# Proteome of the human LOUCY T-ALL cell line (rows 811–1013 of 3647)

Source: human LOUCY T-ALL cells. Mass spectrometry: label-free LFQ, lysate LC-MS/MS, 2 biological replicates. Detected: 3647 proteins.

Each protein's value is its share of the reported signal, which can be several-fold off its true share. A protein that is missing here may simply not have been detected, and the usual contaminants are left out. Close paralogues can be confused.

| Rank | Gene | Description | Amount (%) |
| --- | --- | --- | --- |
| 811 | PPM1B | Protein phosphatase 1B | 0.017 |
| 812 | EIF6 | Eukaryotic translation initiation factor 6 | 0.017 |
| 813 | HDAC2 | Histone deacetylase 2 | 0.017 |
| 814 | NSFL1C | NSFL1 cofactor p47 | 0.017 |
| 815 | COPS4 | COP9 signalosome complex subunit 4 | 0.017 |
| 816 | TWF2 | Twinfilin-2 | 0.017 |
| 817 | STAT3 | Signal transducer and activator of transcription 3 | 0.017 |
| 818 | PACSIN2 | Protein kinase C and casein kinase substrate in neurons protein 2 | 0.017 |
| 819 | MAPK1 | Mitogen-activated protein kinase 1 | 0.017 |
| 820 | RBM12 | RNA-binding protein 12 | 0.017 |
| 821 | EIF3G | Eukaryotic translation initiation factor 3 subunit G | 0.017 |
| 822 | EIF4E | Eukaryotic translation initiation factor 4E | 0.017 |
| 823 | NUP155 | Nuclear pore complex protein Nup155 | 0.017 |
| 824 | SNRPE | Small nuclear ribonucleoprotein E | 0.017 |
| 825 | LONP1 | Lon protease homolog, mitochondrial | 0.017 |
| 826 | GSPT1 | Eukaryotic peptide chain release factor GTP-binding subunit ERF3A | 0.017 |
| 827 | CHCHD2 | Coiled-coil-helix-coiled-coil-helix domain-containing protein 2 | 0.017 |
| 828 | DNAJA2 | DnaJ homolog subfamily A member 2 | 0.017 |
| 829 | BCAT1 | Branched-chain-amino-acid aminotransferase, cytosolic | 0.017 |
| 830 | SON | Protein SON | 0.017 |
| 831 | GLRX3 | Glutaredoxin-3 | 0.017 |
| 832 | TYMS | Thymidylate synthase | 0.017 |
| 833 | ABCF1 | ATP-binding cassette sub-family F member 1 | 0.017 |
| 834 | PDS5B | Sister chromatid cohesion protein PDS5 homolog B | 0.017 |
| 835 | DCTN1 | Dynactin subunit 1 | 0.017 |
| 836 | NCAPH | Condensin complex subunit 2 | 0.017 |
| 837 | PSMD10 | 26S proteasome non-ATPase regulatory subunit 10 | 0.017 |
| 838 | ACAT1 | Acetyl-CoA acetyltransferase, mitochondrial | 0.017 |
| 839 | CLNS1A | Methylosome subunit pICln | 0.017 |
| 840 | SRSF5 | Serine/arginine-rich splicing factor 5 | 0.017 |
| 841 | DDX21 | Nucleolar RNA helicase 2 | 0.017 |
| 842 | DNM1L | Dynamin-1-like protein | 0.017 |
| 843 | MAT2B | Methionine adenosyltransferase 2 subunit beta | 0.016 |
| 844 | CPNE1 | Copine-1 | 0.016 |
| 845 | CALU | Calumenin | 0.016 |
| 846 | ARPC1A | Actin-related protein 2/3 complex subunit 1A | 0.016 |
| 847 | ETHE1 | Persulfide dioxygenase ETHE1, mitochondrial | 0.016 |
| 848 | RBM25 | RNA-binding protein 25 | 0.016 |
| 849 | CTBP1 | C-terminal-binding protein 1 | 0.016 |
| 850 | SMARCA4 | SWI/SNF-related matrix-associated actin-dependent regulator of chromatin subfamily A member 4 | 0.016 |
| 851 | SRP72 | Signal recognition particle subunit SRP72 | 0.016 |
| 852 | COPE | Coatomer subunit epsilon | 0.016 |
| 853 | CAPNS1/CAPNS2 | Calpain small subunit 1 | 0.016 |
| 854 | UBA3 | NEDD8-activating enzyme E1 catalytic subunit | 0.016 |
| 855 | COPG1 | Coatomer subunit gamma-1 | 0.016 |
| 856 | METAP1 | Methionine aminopeptidase 1 | 0.016 |
| 857 | UBE2I | SUMO-conjugating enzyme UBC9 | 0.016 |
| 858 | ME2 | NAD-dependent malic enzyme, mitochondrial | 0.016 |
| 859 | UBTF | Nucleolar transcription factor 1 | 0.016 |
| 860 | RPL36A/RPL36AL | Large ribosomal subunit protein eL42 | 0.016 |
| 861 | DDOST | Dolichyl-diphosphooligosaccharide--protein glycosyltransferase 48 kDa subunit | 0.016 |
| 862 | CBFB | Core-binding factor subunit beta | 0.016 |
| 863 | DDX39A | ATP-dependent RNA helicase DDX39A | 0.016 |
| 864 | UBE2K | Ubiquitin-conjugating enzyme E2 K | 0.016 |
| 865 | PPP5C | Serine/threonine-protein phosphatase 5 | 0.016 |
| 866 | EIF5 | Eukaryotic translation initiation factor 5 | 0.016 |
| 867 | GRAP2 | GRB2-related adapter protein 2 | 0.016 |
| 868 | SASH3 | SAM and SH3 domain-containing protein 3 | 0.016 |
| 869 | SNRPA1 | U2 small nuclear ribonucleoprotein A' | 0.016 |
| 870 | ETF1 | Eukaryotic peptide chain release factor subunit 1 | 0.016 |
| 871 | SUPT5H | Transcription elongation factor SPT5 | 0.016 |
| 872 | SGTA | Small glutamine-rich tetratricopeptide repeat-containing protein alpha | 0.016 |
| 873 | SNX1 | Sorting nexin-1 | 0.016 |
| 874 | DYNC1LI1 | Cytoplasmic dynein 1 light intermediate chain 1 | 0.016 |
| 875 | TBL1XR1 | F-box-like/WD repeat-containing protein TBL1XR1 | 0.016 |
| 876 | LCK | Tyrosine-protein kinase Lck | 0.016 |
| 877 | LAMP1 | Lysosome-associated membrane glycoprotein 1 | 0.016 |
| 878 | PRMT5 | Protein arginine N-methyltransferase 5 | 0.016 |
| 879 | SMARCC2 | SWI/SNF complex subunit SMARCC2 | 0.016 |
| 880 | PSMB4 | Proteasome subunit beta type-4 | 0.016 |
| 881 | STT3B | Dolichyl-diphosphooligosaccharide--protein glycosyltransferase subunit STT3B | 0.016 |
| 882 | SHMT1 | Serine hydroxymethyltransferase, cytosolic | 0.016 |
| 883 | PSMD8 | 26S proteasome non-ATPase regulatory subunit 8 | 0.016 |
| 884 | TMSB15B/TMSB15A | Thymosin beta-15B | 0.016 |
| 885 | PHF5A | PHD finger-like domain-containing protein 5A | 0.016 |
| 886 | MTREX | Exosome RNA helicase MTR4 | 0.016 |
| 887 | PTPRCAP | Protein tyrosine phosphatase receptor type C-associated protein | 0.016 |
| 888 | LRRC47 | Leucine-rich repeat-containing protein 47 | 0.016 |
| 889 | EIF2A | Eukaryotic translation initiation factor 2A | 0.016 |
| 890 | UHRF1 | E3 ubiquitin-protein ligase UHRF1 | 0.016 |
| 891 | WDHD1 | WD repeat and HMG-box DNA-binding protein 1 | 0.016 |
| 892 | PIN1/PIN1P1 | Peptidyl-prolyl cis-trans isomerase NIMA-interacting 1 | 0.016 |
| 893 | TRBC2/TRBC1 | T cell receptor beta constant 2 | 0.016 |
| 894 | BAG2 | BAG family molecular chaperone regulator 2 | 0.016 |
| 895 | MANF | Mesencephalic astrocyte-derived neurotrophic factor | 0.016 |
| 896 | RNASEH2A | Ribonuclease H2 subunit A | 0.016 |
| 897 | ITM2A | Integral membrane protein 2A | 0.016 |
| 898 | WARS1 | Tryptophan--tRNA ligase, cytoplasmic | 0.015 |
| 899 | RPA3 | Replication protein A 14 kDa subunit | 0.015 |
| 900 | RPS27 | Small ribosomal subunit protein eS27 | 0.015 |
| 901 | PFDN5 | Prefoldin subunit 5 | 0.015 |
| 902 | SLC3A2 | Amino acid transporter heavy chain SLC3A2 | 0.015 |
| 903 | FARSA | Phenylalanine--tRNA ligase alpha subunit | 0.015 |
| 904 | POLR2B | DNA-directed RNA polymerase II subunit RPB2 | 0.015 |
| 905 | CELF2 | CUGBP Elav-like family member 2 | 0.015 |
| 906 | HARS1 | Histidine--tRNA ligase, cytoplasmic | 0.015 |
| 907 | LSM2 | U6 snRNA-associated Sm-like protein LSm2 | 0.015 |
| 908 | EIF3J | Eukaryotic translation initiation factor 3 subunit J | 0.015 |
| 909 | DLST | Dihydrolipoyllysine-residue succinyltransferase component of 2-oxoglutarate dehydrogenase complex, mitochondrial | 0.015 |
| 910 | UBR4 | E3 ubiquitin-protein ligase UBR4 | 0.015 |
| 911 | VPS4B | Vacuolar protein sorting-associated protein 4B | 0.015 |
| 912 | ACO1/PDE2A | Cytoplasmic aconitate hydratase | 0.015 |
| 913 | G3BP2 | Ras GTPase-activating protein-binding protein 2 | 0.015 |
| 914 | PFDN2 | Prefoldin subunit 2 | 0.015 |
| 915 | PRPF40A/PRPF40B | Pre-mRNA-processing factor 40 homolog A | 0.015 |
| 916 | GATAD2B | Transcriptional repressor p66-beta | 0.015 |
| 917 | KPNA4 | Importin subunit alpha-3 | 0.015 |
| 918 | CNPY2 | Protein canopy homolog 2 | 0.015 |
| 919 | PSMA2 | Proteasome subunit alpha type-2 | 0.015 |
| 920 | ENO2 | Gamma-enolase | 0.015 |
| 921 | SMARCE1 | SWI/SNF-related matrix-associated actin-dependent regulator of chromatin subfamily E member 1 | 0.015 |
| 922 | PPP1R12A/PPP1R12B | Protein phosphatase 1 regulatory subunit 12A | 0.015 |
| 923 | NUP50 | Nuclear pore complex protein Nup50 | 0.015 |
| 924 | ELOC | Elongin-C | 0.015 |
| 925 | LIMS1/LIMS3 | LIM and senescent cell antigen-like-containing domain protein 1 | 0.015 |
| 926 | PGLS | 6-phosphogluconolactonase | 0.015 |
| 927 | HMGA1 | High mobility group protein HMG-I/HMG-Y | 0.015 |
| 928 | ZNF326 | DBIRD complex subunit ZNF326 | 0.015 |
| 929 | SSBP1 | Single-stranded DNA-binding protein, mitochondrial | 0.015 |
| 930 | ABHD14B | Putative protein-lysine deacylase ABHD14B | 0.015 |
| 931 | EHD1 | EH domain-containing protein 1 | 0.015 |
| 932 | ESYT2 | Extended synaptotagmin-2 | 0.015 |
| 933 | RPL34 | Large ribosomal subunit protein eL34 | 0.015 |
| 934 | SKP1 | S-phase kinase-associated protein 1 | 0.015 |
| 935 | TRIM25 | E3 ubiquitin/ISG15 ligase TRIM25 | 0.015 |
| 936 | POLR2A | DNA-directed RNA polymerase II subunit RPB1 | 0.015 |
| 937 | KIF11 | Kinesin-like protein KIF11 | 0.015 |
| 938 | FAU | Ubiquitin-like FUBI-ribosomal protein eS30 fusion protein | 0.015 |
| 939 | CLTA | Clathrin light chain A | 0.015 |
| 940 | ATAD3A/ATAD3C | ATPase family AAA domain-containing protein 3A | 0.015 |
| 941 | RNPS1 | RNA-binding protein with serine-rich domain 1 | 0.015 |
| 942 | RPL19 | Large ribosomal subunit protein eL19 | 0.014 |
| 943 | B2M | Beta-2-microglobulin | 0.014 |
| 944 | ACOT1/ACOT2 | Acyl-coenzyme A thioesterase 1 | 0.014 |
| 945 | ADSL | Adenylosuccinate lyase | 0.014 |
| 946 | ICAM3 | Intercellular adhesion molecule 3 | 0.014 |
| 947 | RPS23 | Small ribosomal subunit protein uS12 | 0.014 |
| 948 | WAS | Actin nucleation-promoting factor WAS | 0.014 |
| 949 | EPB41L2 | Band 4.1-like protein 2 | 0.014 |
| 950 | DKC1 | H/ACA ribonucleoprotein complex subunit DKC1 | 0.014 |
| 951 | EIF3H | Eukaryotic translation initiation factor 3 subunit H | 0.014 |
| 952 | FYB1 | FYN-binding protein 1 | 0.014 |
| 953 | KTN1/MARF1 | Kinectin | 0.014 |
| 954 | SEC22B | Vesicle-trafficking protein SEC22b | 0.014 |
| 955 | UMPS | Uridine 5'-monophosphate synthase | 0.014 |
| 956 | SMCHD1 | Structural maintenance of chromosomes flexible hinge domain-containing protein 1 | 0.014 |
| 957 | LYPLA1 | Acyl-protein thioesterase 1 | 0.014 |
| 958 | SMIM24 | Small integral membrane protein 24 | 0.014 |
| 959 | VRK1 | Serine/threonine-protein kinase VRK1 | 0.014 |
| 960 | EIF4A2 | Eukaryotic initiation factor 4A-II | 0.014 |
| 961 | GLUL | Glutamine synthetase | 0.014 |
| 962 | TTLL12 | Tubulin--tyrosine ligase-like protein 12 | 0.014 |
| 963 | UBQLN1 | Ubiquilin-1 | 0.014 |
| 964 | DDX18 | ATP-dependent RNA helicase DDX18 | 0.014 |
| 965 | PSMB6 | Proteasome subunit beta type-6 | 0.014 |
| 966 | COPS6 | COP9 signalosome complex subunit 6 | 0.014 |
| 967 | DDAH2 | Putative hydrolase DDAH2 | 0.014 |
| 968 | PHF6 | PHD finger protein 6 | 0.014 |
| 969 | PPIH | Peptidyl-prolyl cis-trans isomerase H | 0.014 |
| 970 | QPRT | Nicotinate-nucleotide pyrophosphorylase [carboxylating] | 0.014 |
| 971 | TOMM70 | Mitochondrial import receptor subunit TOM70 | 0.014 |
| 972 | COX5B | Cytochrome c oxidase subunit 5B, mitochondrial | 0.014 |
| 973 | NUP214 | Nuclear pore complex protein Nup214 | 0.014 |
| 974 | OXSR1 | Serine/threonine-protein kinase OSR1 | 0.014 |
| 975 | TMED10 | Transmembrane emp24 domain-containing protein 10 | 0.014 |
| 976 | ARF4 | ADP-ribosylation factor 4 | 0.014 |
| 977 | CNOT1 | CCR4-NOT transcription complex subunit 1 | 0.014 |
| 978 | SARS1 | Serine--tRNA ligase, cytoplasmic | 0.013 |
| 979 | NUCB2 | Nucleobindin-2 | 0.013 |
| 980 | HDLBP | Vigilin | 0.013 |
| 981 | ROCK1 | Rho-associated protein kinase 1 | 0.013 |
| 982 | CENPV | Centromere protein V | 0.013 |
| 983 | SNRPA | U1 small nuclear ribonucleoprotein A | 0.013 |
| 984 | MTAP | S-methyl-5'-thioadenosine phosphorylase | 0.013 |
| 985 | SNX3 | Sorting nexin-3 | 0.013 |
| 986 | AKR7A2/AKR7L/AKR7A3 | Aflatoxin B1 aldehyde reductase member 2 | 0.013 |
| 987 | SEC31A | Protein transport protein Sec31A | 0.013 |
| 988 | UQCRC2 | Cytochrome b-c1 complex subunit 2, mitochondrial | 0.013 |
| 989 | XPOT | Exportin-T | 0.013 |
| 990 | PABPC4/PABPC4L | Polyadenylate-binding protein 4 | 0.013 |
| 991 | RTN4 | Reticulon-4 | 0.013 |
| 992 | MAP2K2 | Dual specificity mitogen-activated protein kinase kinase 2 | 0.013 |
| 993 | ERP44 | Endoplasmic reticulum resident protein 44 | 0.013 |
| 994 | NAA10/NAA11 | N-alpha-acetyltransferase 10 | 0.013 |
| 995 | TIAL1 | Nucleolysin TIAR | 0.013 |
| 996 | AP2A1 | AP-2 complex subunit alpha-1 | 0.013 |
| 997 | RBM4 | RNA-binding protein 4 | 0.013 |
| 998 | CRKL | Crk-like protein | 0.013 |
| 999 | ITGB2 | Integrin beta-2 | 0.013 |
| 1000 | ERAP1 | Endoplasmic reticulum aminopeptidase 1 | 0.013 |
| 1001 | RPS15 | Small ribosomal subunit protein uS19 | 0.013 |
| 1002 | XPO7 | Exportin-7 | 0.013 |
| 1003 | RFC2 | Replication factor C subunit 2 | 0.013 |
| 1004 | GNAS | Guanine nucleotide-binding protein G(s) subunit alpha isoforms short | 0.013 |
| 1005 | RAVER1 | Ribonucleoprotein PTB-binding 1 | 0.013 |
| 1006 | ZC3HAV1 | Zinc finger CCCH-type antiviral protein 1 | 0.013 |
| 1007 | ZNF207 | BUB3-interacting and GLEBS motif-containing protein ZNF207 | 0.013 |
| 1008 | ACSL4 | Long-chain-fatty-acid--CoA ligase 4 | 0.013 |
| 1009 | RNASEH2C | Ribonuclease H2 subunit C | 0.013 |
| 1010 | TBCB | Tubulin-folding cofactor B | 0.013 |
| 1011 | RFC5 | Replication factor C subunit 5 | 0.013 |
| 1012 | FUBP3 | Far upstream element-binding protein 3 | 0.013 |
| 1013 | ATP5PO | ATP synthase peripheral stalk subunit OSCP, mitochondrial | 0.013 |